Protein content of whole lung from saline-treated adult male ICR mice (1 to 406 of 5696)

Lungs were taken from adult male ICR mice that had received saline into the nose under anaesthesia and then daily saline injections into the abdomen for a week. They served as healthy controls in a study of lipopolysaccharide-induced acute lung injury. Proteins from the lower lobe of the right lung were measured with isobaric (TMT) labelling.

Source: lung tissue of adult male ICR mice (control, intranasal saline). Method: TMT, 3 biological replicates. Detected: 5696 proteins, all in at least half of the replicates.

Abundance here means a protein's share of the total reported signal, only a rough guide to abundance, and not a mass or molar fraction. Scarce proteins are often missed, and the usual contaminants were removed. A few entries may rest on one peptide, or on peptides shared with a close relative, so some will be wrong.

rank	gene_name	share (%)
1	Hba	12
2	H2bc14	1.5
3	H2ac4	1.4
4	Alb	1.3
5	H4c1	1.2
6	Acta2	1.1
7	H2bc26	0.97
8	Hbb-b1	0.88
9	H1-3	0.62
10	Msn	0.56
11	H3-5	0.55
12	Cbr2	0.52
13	Anxa6	0.47
14	Inmt	0.41
15	Prdx6	0.39
16	Eef1a1	0.38
17	Aldh1a1	0.37
18	Dcxr	0.35
19	Ager	0.35
20	Rdx	0.34
21	Hspa1a	0.33
22	Tuba1b	0.3
23	Aldh1a2	0.29
24	Ppia	0.28
25	Selenbp1	0.25
26	Ddx39a	0.24
27	Vim	0.23
28	Krt8	0.23
29	Chil3	0.23
30	Calm1	0.23
31	Serpina1a	0.22
32	Tpm3	0.21
33	Cav1	0.21
34	Hspa8	0.21
35	Anxa3	0.21
36	Sftpa1	0.21
37	Serpina3k	0.2
38	Aldoa	0.2
39	Ywhag	0.2
40	Tagln2	0.2
41	Anxa2	0.19
42	Ca2	0.18
43	Myh11	0.18
44	Tmsb4x	0.18
45	S100a11	0.17
46	Tf	0.17
47	Hnrnpa3	0.17
48	Prdx1	0.17
49	Anxa5	0.17
50	Dstn	0.16
51	Aldh2	0.16
52	Parva	0.16
53	Ces1d	0.16
54	Slc25a5	0.16
55	S100a6	0.16
56	Gapdh	0.16
57	Gdi2	0.16
58	Rac1	0.16
59	Myh9	0.15
60	Hsp90ab1	0.15
61	Myl6	0.15
62	Gstp1	0.15
63	Inpp1	0.15
64	Atp5f1a	0.14
65	Vcl	0.14
66	Mdh1	0.14
67	Pdia3	0.14
68	Myl12b	0.14
69	Sec14l2	0.14
70	Ca1	0.14
71	Apoa1	0.13
72	Ldha	0.13
73	Tkt	0.13
74	Gimap4	0.13
75	Atp5mc2	0.12
76	Gstm2	0.12
77	Anxa4	0.12
78	Flna	0.12
79	Park7	0.12
80	Tgm2	0.12
81	Rps25	0.12
82	Lyz2	0.12
83	H1-4	0.12
84	Rpl6	0.12
85	Cyb5r3	0.12
86	Rack1	0.11
87	Hmgb1	0.11
88	Hnrnpa2b1	0.11
89	Rps12	0.11
90	Flnb	0.11
91	Crip2	0.11
92	Cd36	0.11
93	Anp32a	0.1
94	Ywhaz	0.1
95	Acat1	0.1
96	Fmo1	0.1
97	Prdx2	0.1
98	Ywhae	0.1
99	Gprc5a	0.099
100	Hpx	0.099
101	Calr	0.099
102	Rhoa	0.098
103	Cfl1	0.098
104	Lims1	0.097
105	Mfap4	0.096
106	Fmo2	0.096
107	Pgd	0.095
108	Tln1	0.095
109	Hsp90aa1	0.095
110	Gsta3	0.095
111	Hsp90b1	0.094
112	S100a9	0.094
113	Mdp1	0.094
114	Pgam1	0.092
115	Dpysl3	0.091
116	Uba1	0.09
117	Rab8a	0.09
118	Gpi	0.089
119	Vcp	0.089
120	H1-0	0.088
121	Sftpb	0.087
122	Ptma	0.087
123	Ehd4	0.087
124	Ap2b1	0.087
125	Got2	0.085
126	Hspe1	0.085
127	Serpinb6	0.084
128	Numb	0.084
129	Dpysl2	0.083
130	Fkbp4	0.082
131	Cap1	0.082
132	Atp5f1b	0.081
133	Arpc4	0.08
134	Sptan1	0.08
135	Mdh2	0.079
136	Nipsnap2	0.079
137	Lims2	0.079
138	Gnai2	0.079
139	Macroh2a1	0.078
140	Hint1	0.078
141	Lmna	0.078
142	Rab7a	0.078
143	Hmgn2	0.077
144	H1-2	0.077
145	Cherp	0.077
146	Krt19	0.077
147	Dync1h1	0.077
148	Fhl1	0.077
149	Tpm4	0.075
150	Arf3	0.075
151	Tpm1	0.075
152	Tpi1	0.075
153	Fbln5	0.075
154	P4hb	0.075
155	Sdhb	0.075
156	Nme2	0.074
157	S100a10	0.074
158	Cltc	0.073
159	Cldn18	0.072
160	S100a13	0.072
161	Gsta4	0.072
162	Eno1	0.071
163	Psap	0.071
164	Eef2	0.07
165	Csrp1	0.07
166	Actb	0.07
167	Gpx1	0.07
168	Gng5	0.07
169	Mmut	0.069
170	Hsd11b1	0.069
171	Pzp	0.068
172	Ahsg	0.068
173	Hnrnpu	0.068
174	Capn2	0.068
175	Psmd3	0.068
176	Fus	0.068
177	Fbl	0.067
178	Ogdh	0.067
179	Rps9	0.067
180	Serpinc1	0.067
181	Ezr	0.066
182	Sptbn1	0.066
183	Dusp3	0.066
184	Gstt1	0.065
185	Hspa5	0.065
186	Psma1	0.065
187	Krt7	0.065
188	Clic5	0.065
189	Anxa1	0.065
190	Rpl23a	0.065
191	Rplp2	0.064
192	Cd47	0.064
193	Stmn1	0.064
194	Scgb1a1	0.064
195	Hm13	0.064
196	Ywhaq	0.063
197	Samhd1	0.062
198	Cct3	0.062
199	Cavin1	0.062
200	Rps8	0.062
201	Fbn1	0.062
202	Glo1	0.062
203	Fgg	0.062
204	Tubb4b	0.062
205	Sh3bgrl	0.062
206	Ncl	0.061
207	Ran	0.061
208	H2-K1	0.061
209	Col4a2	0.061
210	Prdx3	0.06
211	Myh10	0.06
212	Itgb1	0.059
213	Aldh4a1	0.059
214	Sh3bgrl3	0.059
215	Ca4	0.059
216	Rpl11	0.058
217	Yes1	0.058
218	Rps13	0.058
219	Gsta1	0.058
220	Hnrnpm	0.058
221	Lcp1	0.058
222	H1-1	0.058
223	Serpinh1	0.057
224	Idh1	0.057
225	Etfb	0.057
226	Rpl7	0.057
227	Fabp5	0.056
228	Ogn	0.056
229	Cavin2	0.056
230	Eif5	0.056
231	Pls3	0.056
232	Ctnnd1	0.056
233	Ctnna1	0.056
234	Psmb2	0.055
235	Hspb1	0.055
236	Canx	0.055
237	S100g	0.055
238	Epb41l3	0.055
239	Rap1b	0.055
240	Ehd2	0.055
241	Taldo1	0.055
242	Gsn	0.054
243	Lum	0.053
244	Ppp2r1a	0.053
245	Iqgap1	0.053
246	Wdr1	0.053
247	Fasn	0.053
248	Ctsd	0.052
249	Rps27a	0.052
250	Pkn2	0.052
251	Etfa	0.052
252	Npm1	0.052
253	Arid1a	0.052
254	Atf1	0.052
255	Myo1c	0.052
256	Pakap	0.052
257	Nebl	0.052
258	H2ac21	0.052
259	Ngp	0.052
260	Vdac1	0.052
261	Crip1	0.051
262	Capn1	0.051
263	Psme2	0.051
264	Rab11b	0.051
265	Hspd1	0.051
266	Hnrnpab	0.051
267	Tuba8	0.051
268	Hnrnpk	0.051
269	Ces1c	0.05
270	Sod2	0.05
271	Enpep	0.05
272	Akr1b1	0.05
273	Snx3	0.05
274	H3c1	0.05
275	Cd9	0.05
276	Tpt1	0.049
277	Actn1	0.049
278	Rps2	0.049
279	Vdac2	0.049
280	Snx5	0.049
281	Myh14	0.049
282	Cpne1	0.049
283	Rab10	0.049
284	Postn	0.049
285	Tst	0.049
286	Psme1	0.049
287	Pebp1	0.049
288	Npnt	0.048
289	Bgn	0.048
290	Rpl35	0.048
291	Acaa2	0.048
292	Ehd1	0.048
293	Col6a2	0.048
294	Apoa4	0.048
295	Rab1a	0.047
296	Rps7	0.047
297	Pfn1	0.047
298	Glud1	0.047
299	Fgb	0.047
300	Arhgdia	0.047
301	Lgals1	0.047
302	Spn	0.046
303	Idh3a	0.046
304	C4b	0.046
305	Thoc7	0.046
306	Macf1	0.046
307	Pgk1	0.046
308	Atp5if1	0.046
309	Txn	0.045
310	Ywhah	0.045
311	Eef1b	0.045
312	Ube2n	0.045
313	Ptms	0.045
314	Pak2	0.045
315	Tppp3	0.045
316	Lmnb2	0.045
317	Arhgap1	0.045
318	Cndp2	0.045
319	Ptges3	0.044
320	Hsd17b11	0.044
321	Hspa4	0.044
322	Nid1	0.044
323	Cers6	0.044
324	Rpl35a	0.044
325	Pafah1b3	0.044
326	Pgls	0.044
327	Myh6	0.044
328	Pcbp2	0.044
329	Emilin1	0.044
330	Lbr	0.044
331	Tuba4a	0.044
332	Tmod3	0.044
333	Fermt2	0.044
334	Gapvd1	0.044
335	Rplp0	0.044
336	Rpl27a	0.044
337	Sbds	0.043
338	H2-D1	0.043
339	Acly	0.043
340	Raly	0.043
341	Rps3	0.043
342	Ddah2	0.043
343	Rpn1	0.043
344	Actn4	0.043
345	Hp	0.043
346	Rps26	0.043
347	Cdc42	0.043
348	Gstm1	0.043
349	Apoc1	0.043
350	Sod1	0.043
351	Mtarc2	0.043
352	Capza2	0.042
353	Rpl36	0.042
354	Tagln	0.042
355	Capzb	0.042
356	Cand1	0.042
357	Hnrnph1	0.042
358	Fnbp1l	0.042
359	Slc25a3	0.042
360	Rps21	0.042
361	Adh1	0.042
362	Lyve1	0.042
363	Lamp1	0.041
364	Aqp5	0.041
365	Cox7a2	0.041
366	Gc	0.041
367	Arpc5	0.041
368	Pecam1	0.041
369	C3	0.041
370	Mgst1	0.041
371	Col6a1	0.041
372	Atic	0.041
373	Rpl23	0.041
374	Tpm2	0.041
375	Snrpb	0.04
376	Banf1	0.04
377	Decr1	0.04
378	Dbi	0.04
379	Pdia6	0.04
380	Clic1	0.04
381	Hmgb2	0.04
382	Dcn	0.04
383	Prpf40a	0.04
384	Aqp1	0.04
385	Slc25a4	0.04
386	Hnrnpf	0.04
387	Tns1	0.04
388	Steap3	0.04
389	Mapre1	0.039
390	Ola1	0.039
391	Epb41l2	0.039
392	Washc5	0.039
393	Vps29	0.039
394	Hk1	0.039
395	Prx	0.039
396	Nutf2	0.039
397	Acadl	0.039
398	Apoe	0.039
399	Lta4h	0.039
400	Rps20	0.039
401	H2ax	0.039
402	Alad	0.039
403	Bcam	0.039
404	Rpl17	0.038
405	Rpl13	0.038
406	Ilk	0.038

Haemoglobin chains and albumin rank near the top because lung tissue holds a lot of blood. Lung-specific proteins are prominent, among them the type I alveolar cell receptor Ager, surfactant protein A from type II cells, and chitinase-like protein 3 from alveolar macrophages. Smooth-muscle actin and myosin-11 come from airway and vessel walls.